**Staphylococcus aureus ribH (6,7-dimethyl-8-ribityllumazine synthase) [Q2FXG2]**

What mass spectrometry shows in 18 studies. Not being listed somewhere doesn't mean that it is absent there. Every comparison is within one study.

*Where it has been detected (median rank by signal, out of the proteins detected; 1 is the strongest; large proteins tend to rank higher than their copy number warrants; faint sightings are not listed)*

cultured cells	no. 480 of 1500 (15 studies, middle half 360 to 700)

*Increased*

crizotinib (0.5x MIC, 2 h) vs untreated — S. aureus Newman cultured in TSB — 1.5x (n=3)
monensin-resistant mutant 4 vs susceptible parent strain — Staphylococcus aureus USA300 JE2 strains grown in Mueller-Hinton broth — 1.3x (n=2)
vancomycin (8 µg/mL, 30 min) vs untreated — cultures of vancomycin-intermediate Staphylococcus aureus strain JKD6008 grown in Mueller-Hinton medium — 1.7x (n=3)
500 µM 2,2-dipyridyl (6 h) vs untreated — Staphylococcus aureus USA300 LAC wild-type cells grown in TSB — 2.8x (n=3)
6 µM L15 (5 h) vs DMSO — Staphylococcus aureus USA300 Lac (JE2) cells — 5x (n=4)
6 h vs 3 h of growth — cells of Staphylococcus aureus USA300 LAC grown in TSB — 4.1x (n=4)
16 h vs 3 h of growth — cells of Staphylococcus aureus USA300 LAC grown in TSB — 3.9x (n=4)
16 h vs 3 h of growth — secreted proteins from Staphylococcus aureus USA300 LAC cultures grown in TSB — 3.3x (n=4)
cefazolin (16 µg/mL) vs untreated — Staphylococcus aureus USA300 JE2 cultures in BHI broth — 1.8x (n=3)

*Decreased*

A549 cell infection environment vs TSB medium — ciprofloxacin-resistant Staphylococcus aureus (strain NCTC 8325 background) — 3x (n=3)
A549 cell infection environment vs TSB medium — ciprofloxacin-sensitive Staphylococcus aureus (strain NCTC 8325 background) — 2.6x (n=3)
3.13 µM I16 vs DMSO, exponential phase — Staphylococcus aureus NCTC 8325 cultures in exponential growth phase — 2.1x (n=3)

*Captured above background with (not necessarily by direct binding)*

ABP2 probe (5 uM) vs DMSO — activity-based probe pull-downs from Staphylococcus aureus cells — 2x (n=3)